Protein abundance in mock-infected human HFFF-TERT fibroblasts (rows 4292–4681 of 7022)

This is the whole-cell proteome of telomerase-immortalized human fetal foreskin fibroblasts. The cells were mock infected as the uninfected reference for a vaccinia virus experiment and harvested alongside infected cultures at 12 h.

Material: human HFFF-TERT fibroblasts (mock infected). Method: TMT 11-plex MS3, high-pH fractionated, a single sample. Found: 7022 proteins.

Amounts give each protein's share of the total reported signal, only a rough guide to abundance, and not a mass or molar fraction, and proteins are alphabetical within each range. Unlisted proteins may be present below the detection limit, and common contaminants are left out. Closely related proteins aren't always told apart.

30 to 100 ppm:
- AAMP, Angio-associated migratory cell protein
- ABI2, Abl interactor 2
- ACAD11, Acyl-CoA dehydrogenase family member 11
- ACYP1, Acylphosphatase-1
- ADIRF, Adipogenesis regulatory factor
- AIFM2, Ferroptosis suppressor protein 1
- AK5, Adenylate kinase isoenzyme 5
- ALG13, UDP-N-acetylglucosamine transferase subunit ALG13
- ALG9, Alpha-1,2-mannosyltransferase ALG9
- ANGPT1, Angiopoietin-1
- ANKRD27, Ankyrin repeat domain-containing protein 27
- ANKRD54, Ankyrin repeat domain-containing protein 54
- ANKS1A, Ankyrin repeat and SAM domain-containing protein 1A
- ANTXR1, Anthrax toxin receptor 1
- AP1S2, AP-1 complex subunit sigma-2
- AP5Z1, AP-5 complex subunit zeta-1
- APC, Adenomatous polyposis coli protein
- ARHGEF28, Rho guanine nucleotide exchange factor 28
- ARID3A, AT-rich interactive domain-containing protein 3A
- ARL1, ADP-ribosylation factor-like protein 1
- ARMC1, Armadillo repeat-containing protein 1
- ASF1A, Histone chaperone ASF1A
- ASPM, Abnormal spindle-like microcephaly-associated protein
- ATAD2, ATPase family AAA domain-containing protein 2
- ATF2, Cyclic AMP-dependent transcription factor ATF-2
- ATF7, Cyclic AMP-dependent transcription factor ATF-7
- ATP6V1G1, V-type proton ATPase subunit G 1
- AVL9, Late secretory pathway protein AVL9 homolog
- BAG6, Large proline-rich protein BAG6
- BCL10, B-cell lymphoma/leukemia 10
- BIRC2, Baculoviral IAP repeat-containing protein 2
- BORCS6, BLOC-1-related complex subunit 6
- BRAF, Serine/threonine-protein kinase B-raf
- BRK1, Protein BRICK1
- BRPF1, Peregrin
- BST1, ADP-ribosyl cyclase/cyclic ADP-ribose hydrolase 2
- BTD, Biotinidase
- BTN2A1, Butyrophilin subfamily 2 member A1
- C19orf25, UPF0449 protein C19orf25
- CACUL1, CDK2-associated and cullin domain-containing protein 1
- CAPN7, Calpain-7
- CASP6, Caspase-6
- CBL, E3 ubiquitin-protein ligase CBL
- CBLB, E3 ubiquitin-protein ligase CBL-B
- CBX8, Chromobox protein homolog 8
- CCDC51, Mitochondrial potassium channel
- CCNA2, Cyclin-A2
- CCS, Copper chaperone for superoxide dismutase
- CD55, Complement decay-accelerating factor
- CDC42EP2, Cdc42 effector protein 2
- CDC42EP5, Cdc42 effector protein 5
- CDH6, Cadherin-6
- CDK2AP2, Cyclin-dependent kinase 2-associated protein 2
- CDK9, Cyclin-dependent kinase 9
- CENPB, Major centromere autoantigen B
- CGAS, Cyclic GMP-AMP synthase
- CHD8, Chromodomain-helicase-DNA-binding protein 8
- CHST3, Carbohydrate sulfotransferase 3
- CHSY1, Chondroitin sulfate synthase 1
- CLASRP, CLK4-associating serine/arginine rich protein
- CLPTM1L, Lipid scramblase CLPTM1L
- COA4, Cytochrome c oxidase assembly factor 4 homolog, mitochondrial
- COASY, Bifunctional coenzyme A synthase
- COL5A3, Collagen alpha-3(V) chain
- COMMD2, COMM domain-containing protein 2
- COPS7B, COP9 signalosome complex subunit 7b
- COX7A2L, Cytochrome c oxidase subunit 7A2-like, mitochondrial
- CPEB2, Cytoplasmic polyadenylation element-binding protein 2
- CPZ, Carboxypeptidase Z
- CRBN, Protein cereblon
- CREB1, Cyclic AMP-responsive element-binding protein 1
- CRTC2, CREB-regulated transcription coactivator 2
- CSGALNACT2, Chondroitin sulfate N-acetylgalactosaminyltransferase 2
- CSTF2, Cleavage stimulation factor subunit 2
- CTBS, Di-N-acetylchitobiase
- CUL7, Cullin-7
- CYB5B, Cytochrome b5 type B
- CYGB, Cytoglobin
- DAAM2, Disheveled-associated activator of morphogenesis 2
- DAGLB, Diacylglycerol lipase-beta
- DCAKD, Dephospho-CoA kinase domain-containing protein
- DDRGK1, DDRGK domain-containing protein 1
- DESI1, Desumoylating isopeptidase 1
- DGKH, Diacylglycerol kinase eta
- DHODH, Dihydroorotate dehydrogenase (quinone), mitochondrial
- DHPS, Deoxyhypusine synthase
- DHX33, ATP-dependent RNA helicase DHX33
- DMAP1, DNA methyltransferase 1-associated protein 1
- DNAJB14, DnaJ homolog subfamily B member 14
- DOCK6, Dedicator of cytokinesis protein 6
- DOK1, Docking protein 1
- DPH5, Diphthine methyl ester synthase
- DUSP12, Dual specificity protein phosphatase 12
- EIF4ENIF1, Eukaryotic translation initiation factor 4E transporter
- ELL, RNA polymerase II elongation factor ELL
- ELMOD2, ELMO domain-containing protein 2
- ELOVL1, Very long chain fatty acid elongase 1
- ELP2, Elongator complex protein 2
- EMC4, ER membrane protein complex subunit 4
- ERCC6, DNA excision repair protein ERCC-6
- ETS1, Protein C-ets-1
- EXOSC3, Exosome complex component RRP40
- EXOSC4, Exosome complex component RRP41
- EXTL3, Exostosin-like 3
- FAHD2A, Oxaloacetate tautomerase FAHD2A, mitochondrial
- FAM111A, Serine protease FAM111A
- FAM111B, Serine protease FAM111B
- FAM177A1, Protein FAM177A1
- FAM32A, Protein FAM32A
- FAM76B, Protein FAM76B
- FAR1, Fatty acyl-CoA reductase 1
- FASTKD5, FAST kinase domain-containing protein 5, mitochondrial
- FBXL20, F-box/LRR-repeat protein 20
- FBXW11, F-box/WD repeat-containing protein 11
- FCF1, rRNA-processing protein FCF1 homolog
- FKBP11, Peptidyl-prolyl cis-trans isomerase FKBP11
- FKBP5, Peptidyl-prolyl cis-trans isomerase FKBP5
- FNTB, Protein farnesyltransferase subunit beta
- FOXC1, Forkhead box protein C1
- FRMD6, FERM domain-containing protein 6
- FTH1, Ferritin heavy chain
- FUCA2, Plasma alpha-L-fucosidase
- FUNDC2, FUN14 domain-containing protein 2
- FZD1, Frizzled-1
- FZD6, Frizzled-6
- GALNT1, Polypeptide N-acetylgalactosaminyltransferase 1
- GALNT7, N-acetylgalactosaminyltransferase 7
- GAR1, H/ACA ribonucleoprotein complex subunit 1
- GCDH, Glutaryl-CoA dehydrogenase, mitochondrial
- GIGYF1, GRB10-interacting GYF protein 1
- GNE, Bifunctional UDP-N-acetylglucosamine 2-epimerase/N-acetylmannosamine kinase
- GNPDA2, Glucosamine-6-phosphate deaminase 2
- GPNMB, Transmembrane glycoprotein NMB
- GRAMD1A, Protein Aster-A
- GRWD1, Glutamate-rich WD repeat-containing protein 1
- GSTCD, Glutathione S-transferase C-terminal domain-containing protein
- GTF2H1, General transcription factor IIH subunit 1
- GTF2H3, General transcription factor IIH subunit 3
- GTF3C2, General transcription factor 3C polypeptide 2
- HDAC5, Histone deacetylase 5
- HDGFL3, Hepatoma-derived growth factor-related protein 3
- HDHD5, Haloacid dehalogenase-like hydrolase domain-containing 5
- HECA, Headcase protein homolog
- HEXIM1, Protein HEXIM1
- HLCS, Biotin--protein ligase
- HOXA13, Homeobox protein Hox-A13
- HSPA1L, Heat shock 70 kDa protein 1-like
- IFT122, Intraflagellar transport protein 122 homolog
- IFT20, Intraflagellar transport protein 20 homolog
- IGFBP3, Insulin-like growth factor-binding protein 3
- IMP4, U3 small nucleolar ribonucleoprotein protein IMP4
- IMPACT, Protein IMPACT
- INPP1, Inositol polyphosphate 1-phosphatase
- INTS11, Integrator complex subunit 11
- INTS9, Integrator complex subunit 9
- IRF2BP1, Interferon regulatory factor 2-binding protein 1
- ISCU, Iron-sulfur cluster assembly enzyme ISCU
- ISG15, Ubiquitin-like protein ISG15
- ISG20L2, Interferon-stimulated 20 kDa exonuclease-like 2
- ITGA6, Integrin alpha-6
- ITM2B, Integral membrane protein 2B
- KAT5, Histone acetyltransferase KAT5
- KCNMA1, Calcium-activated potassium channel subunit alpha-1
- KCTD15, BTB/POZ domain-containing protein KCTD15
- KGD4, Alpha-ketoglutarate dehydrogenase component 4
- KHDRBS3, KH domain-containing, RNA-binding, signal transduction-associated protein 3
- KIF7, Kinesin-like protein KIF7
- KIFAP3, Kinesin-associated protein 3
- KLHDC4, Kelch domain-containing protein 4
- KLHL29, Kelch-like protein 29
- KLHL7, Kelch-like protein 7
- KMT2D, Histone-lysine N-methyltransferase 2D
- KRIT1, Krev interaction trapped protein 1
- LAMA2, Laminin subunit alpha-2
- LCMT1, Leucine carboxyl methyltransferase 1
- LDB1, LIM domain-binding protein 1
- LGMN, Legumain
- LIN54, Protein lin-54 homolog
- LIX1L, LIX1-like protein
- LOX, Protein-lysine 6-oxidase
- LOXL3, Lysyl oxidase homolog 3
- LPAR1, Lysophosphatidic acid receptor 1
- LRBA, Lipopolysaccharide-responsive and beige-like anchor protein
- LRP10, Low-density lipoprotein receptor-related protein 10
- LRRC41, Leucine-rich repeat-containing protein 41
- LSM12, Protein LSM12
- LSM4, U6 snRNA-associated Sm-like protein LSm4
- LYRM4, LYR motif-containing protein 4
- MACROD1, ADP-ribose glycohydrolase MACROD1
- MAN1B1, Endoplasmic reticulum mannosyl-oligosaccharide 1,2-alpha-mannosidase
- MAP1LC3B, Microtubule-associated protein 1 light chain 3 beta
- MAP3K4, Mitogen-activated protein kinase kinase kinase 4
- MAPK6, Mitogen-activated protein kinase 6
- MAPKAPK3, MAP kinase-activated protein kinase 3
- MASP1, Mannan-binding lectin serine protease 1
- MBD2, Methyl-CpG-binding domain protein 2
- MFF, Mitochondrial fission factor
- MGLL, Monoglyceride lipase
- MICALL2, MICAL-like protein 2
- MICU2, Calcium uptake protein 2, mitochondrial
- MIF4GD, MIF4G domain-containing protein
- MLLT1, Protein ENL
- MMS19, MMS19 nucleotide excision repair protein homolog
- MORF4L1, Mortality factor 4-like protein 1
- MPHOSPH8, M-phase phosphoprotein 8
- MRGPRF, Mas-related G-protein coupled receptor member F
- MRPL2, Large ribosomal subunit protein uL2m
- MRPL22, Large ribosomal subunit protein uL22m
- MRPL28, Large ribosomal subunit protein bL28m
- MRPL38, Large ribosomal subunit protein mL38
- MRPL4, Large ribosomal subunit protein uL4m
- MRPL51, Large ribosomal subunit protein mL51
- MRPL53, Large ribosomal subunit protein mL53
- MRPS26, Small ribosomal subunit protein mS26
- MRPS28, Small ribosomal subunit protein bS1m
- MRPS6, Small ribosomal subunit protein bS6m
- MRTFA, Myocardin-related transcription factor A
- MSI2, RNA-binding protein Musashi homolog 2
- MTMR12, Myotubularin-related protein 12
- MTMR3, Phosphatidylinositol-3,5-bisphosphate 3-phosphatase MTMR3
- MTX3, Metaxin-3
- NACC1, Nucleus accumbens-associated protein 1
- NANP, N-acylneuraminate-9-phosphatase
- NBEA, Neurobeachin
- NCOA4, Nuclear receptor coactivator 4
- NDUFA2, NADH dehydrogenase [ubiquinone] 1 alpha subcomplex subunit 2
- NDUFA8, NADH dehydrogenase [ubiquinone] 1 alpha subcomplex subunit 8
- NEDD4L, E3 ubiquitin-protein ligase NEDD4-like
- NEFM, Neurofilament medium polypeptide
- NELFCD, Negative elongation factor C/D
- NEU1, Sialidase-1
- NFIC, Nuclear factor 1 C-type
- NFKBIB, NF-kappa-B inhibitor beta
- NFYB, Nuclear transcription factor Y subunit beta
- NHSL3, NHS-like protein 3
- NIPSNAP3B, Protein NipSnap homolog 3B
- NKIRAS2, NF-kappa-B inhibitor-interacting Ras-like protein 2
- NMNAT1, Nicotinamide/nicotinic acid mononucleotide adenylyltransferase 1
- NR2C2, Nuclear receptor subfamily 2 group C member 2
- NSMCE4A, Non-structural maintenance of chromosomes element 4 homolog A
- OBI1, ORC ubiquitin ligase 1
- ODR4, Protein odr-4 homolog
- OSBPL6, Oxysterol-binding protein-related protein 6
- PAAT, ATPase PAAT
- PAK1, Serine/threonine-protein kinase PAK 1
- PAM, Peptidyl-glycine alpha-amidating monooxygenase
- PARVB, Beta-parvin
- PCCA, Propionyl-CoA carboxylase alpha chain, mitochondrial
- PCDHGC3, Protocadherin gamma-C3
- PCGF2, Polycomb group RING finger protein 2
- PEX3, Peroxisomal biogenesis factor 3
- PFKFB2, 6-phosphofructo-2-kinase/fructose-2,6-bisphosphatase 2
- PFKFB3, 6-phosphofructo-2-kinase/fructose-2,6-bisphosphatase 3
- PHACTR4, Phosphatase and actin regulator 4
- PHAF1, Phagosome assembly factor 1
- PHC3, Polyhomeotic-like protein 3
- PHF2, Lysine-specific demethylase PHF2
- PHF21A, PHD finger protein 21A
- PI4K2A, Phosphatidylinositol 4-kinase type 2-alpha
- PIK3R2, Phosphatidylinositol 3-kinase regulatory subunit beta
- PIK3R4, Phosphoinositide 3-kinase regulatory subunit 4
- PLCD1, 1-phosphatidylinositol 4,5-bisphosphate phosphodiesterase delta-1
- PMS2, Mismatch repair endonuclease PMS2
- POLA1, DNA polymerase alpha catalytic subunit
- POLR1F, DNA-directed RNA polymerase I subunit RPA43
- POLR2C, DNA-directed RNA polymerase II subunit RPB3
- PPHLN1, Periphilin-1
- PPM1A, Protein phosphatase 1A
- PPP2R2D, Serine/threonine-protein phosphatase 2A 55 kDa regulatory subunit B delta isoform
- PPP6R2, Serine/threonine-protein phosphatase 6 regulatory subunit 2
- PRCC, Proline-rich protein PRCC
- PRCP, Lysosomal Pro-X carboxypeptidase
- PRIM1, DNA primase small subunit
- PRKAB2, 5'-AMP-activated protein kinase subunit beta-2
- PRKCI, Protein kinase C iota type
- PRSS23, Serine protease 23
- PSMB10, Proteasome subunit beta type-10
- PTGR3, Prostaglandin reductase 3
- PUDP, Pseudouridine-5'-phosphatase
- PVR, Poliovirus receptor
- PYURF, Protein preY, mitochondrial
- RAB15, Ras-related protein Rab-15
- RAB27A, Ras-related protein Rab-27A
- RAB43, Ras-related protein Rab-43
- RALGAPA1, Ral GTPase-activating protein subunit alpha-1
- RANBP9, Ran-binding protein 9
- RBM12B, RNA-binding protein 12B
- RBM5, RNA-binding protein 5
- RBM7, RNA-binding protein 7
- RBMS1, RNA-binding motif, single-stranded-interacting protein 1
- REEP4, Receptor expression-enhancing protein 4
- REST, RE1-silencing transcription factor
- REXO4, RNA exonuclease 4
- RFX1, MHC class II regulatory factor RFX1
- RHOT2, Mitochondrial Rho GTPase 2
- RIMOC1, RAB7A-interacting MON1-CCZ1 complex subunit 1
- RIPK2, Receptor-interacting serine/threonine-protein kinase 2
- RIPOR2, Rho family-interacting cell polarization regulator 2
- RMND5A, E3 ubiquitin-protein transferase RMND5A
- RNF123, E3 ubiquitin-protein ligase RNF123
- RNF13, E3 ubiquitin-protein ligase RNF13
- RNF181, E3 ubiquitin-protein ligase RNF181
- RPP30, Ribonuclease P protein subunit p30
- RPP38, Ribonuclease P protein subunit p38
- RPS6KA4, Ribosomal protein S6 kinase alpha-4
- RXRB, Retinoic acid receptor RXR-beta
- SAP130, Histone deacetylase complex subunit SAP130
- SARS2, Serine--tRNA ligase, mitochondrial
- SBF2, Myotubularin-related protein 13
- SCFD2, Sec1 family domain-containing protein 2
- SDC1, Syndecan-1
- SDC3, Syndecan-3
- SERPINB7, Serpin B7
- SGCB, Beta-sarcoglycan
- SIX5, Homeobox protein SIX5
- SLC44A2, Choline transporter-like protein 2
- SNCA, Alpha-synuclein
- SORBS2, Sorbin and SH3 domain-containing protein 2
- SPATA20, Spermatogenesis-associated protein 20
- SRR, Serine racemase
- SRSF8, Serine/arginine-rich splicing factor 8
- SS18, Protein SSXT
- STARD7, StAR-related lipid transfer protein 7, mitochondrial
- STON1, Stonin-1
- STX2, Syntaxin-2
- SYNJ2BP, Synaptojanin-2-binding protein
- TAF4, Transcription initiation factor TFIID subunit 4
- TAP2, Antigen peptide transporter 2
- TARS3, Threonine--tRNA ligase 2, cytoplasmic
- TASOR2, Protein TASOR 2
- TBC1D10A, TBC1 domain family member 10A
- TBC1D17, TBC1 domain family member 17
- TERF2, Telomeric repeat-binding factor 2
- TERT, Telomerase reverse transcriptase
- TFB1M, Dimethyladenosine transferase 1, mitochondrial
- TGFB1, Transforming growth factor beta-1 proprotein
- TGFBI, Transforming growth factor-beta-induced protein ig-h3
- THTPA, Thiamine-triphosphatase
- TIMP2, Metalloproteinase inhibitor 2
- TLK1, Serine/threonine-protein kinase tousled-like 1
- TMA16, Translation machinery-associated protein 16
- TMED1, Transmembrane emp24 domain-containing protein 1
- TMEM106B, Transmembrane protein 106B
- TMEM131, Transmembrane protein 131
- TNFAIP8, Tumor necrosis factor alpha-induced protein 8
- TP53RK, EKC/KEOPS complex subunit TP53RK
- TRA2A, Transformer-2 protein homolog alpha
- TRADD, Tumor necrosis factor receptor type 1-associated DEATH domain protein
- TRAF3, TNF receptor-associated factor 3
- TRAPPC4, Trafficking protein particle complex subunit 4
- TRAPPC9, Trafficking protein particle complex subunit 9
- TRMT112, Multifunctional methyltransferase subunit TRM112-like protein
- TRMT2A, tRNA (uracil-5-)-methyltransferase homolog A
- TRMU, Mitochondrial tRNA-specific 2-thiouridylase 1
- TSC22D4, TSC22 domain family protein 4
- TSSC4, U5 small nuclear ribonucleoprotein TSSC4
- TTI1, TELO2-interacting protein 1 homolog
- TUBG2, Tubulin gamma-2 chain
- UBA52, Ubiquitin-ribosomal protein eL40 fusion protein
- UBE2F, NEDD8-conjugating enzyme UBE2F
- UCK2, Uridine-cytidine kinase 2
- UFM1, Ubiquitin-fold modifier 1
- UNC119B, Protein unc-119 homolog B
- URB1, Nucleolar pre-ribosomal-associated protein 1
- USF2, Upstream stimulatory factor 2
- USP40, Ubiquitin carboxyl-terminal hydrolase 40
- UTP11, Probable U3 small nucleolar RNA-associated protein 11
- VAMP2, Vesicle-associated membrane protein 2
- VEZF1, Vascular endothelial zinc finger 1
- WDR18, WD repeat-containing protein 18
- WDR4, tRNA (guanine-N(7)-)-methyltransferase non-catalytic subunit WDR4
- WDR45, WD repeat domain phosphoinositide-interacting protein 4
- WIPI2, WD repeat domain phosphoinositide-interacting protein 2
- WWC3, Protein WWC3
- XPO6, Exportin-6
- YEATS2, YEATS domain-containing protein 2
- YTHDF1, YTH domain-containing family protein 1
- ZDHHC13, Palmitoyltransferase ZDHHC13
- ZFAND6, AN1-type zinc finger protein 6
- ZFP36L1, mRNA decay activator protein ZFP36L1
- ZFP91, E3 ubiquitin-protein ligase ZFP91
- ZFYVE21, Zinc finger FYVE domain-containing protein 21
- ZMAT2, Zinc finger matrin-type protein 2
- ZNF148, Zinc finger protein 148
- ZNF277, Zinc finger protein 277
- ZNF318, Zinc finger protein 318
- ZNF451, E3 SUMO-protein ligase ZNF451
- ZNF532, Zinc finger protein 532
- ZNF787, Zinc finger protein 787
- ZNF830, Zinc finger protein 830